== Sus scrofa FCHO2 F-BAR domain only protein 2 ==

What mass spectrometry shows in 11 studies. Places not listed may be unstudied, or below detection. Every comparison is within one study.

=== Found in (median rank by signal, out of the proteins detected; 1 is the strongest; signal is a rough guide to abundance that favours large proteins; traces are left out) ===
duodenum — no. 1300 of 3500 (1 study)
cecum — no. 1700 of 3500 (1 study)
kidney — no. 2000 of 3300 (1 study)
lung — no. 2500 of 4600 (1 study)
endometrium — no. 2900 of 5100 (1 study)
granulosa cells — no. 2800 of 4300 (1 study)
lung — no. 3400 of 6100 (1 study)
left ventricle — no. 3200 of 5000 (1 study)
pancreatic ductal organoids — no. 4200 of 8300 (1 study)
liver — no. 3700 of 5600 (1 study)
pituitary gland — no. 4300 of 6400 (1 study)
anterior pituitary cells — no. 4300 of 6400 (1 study)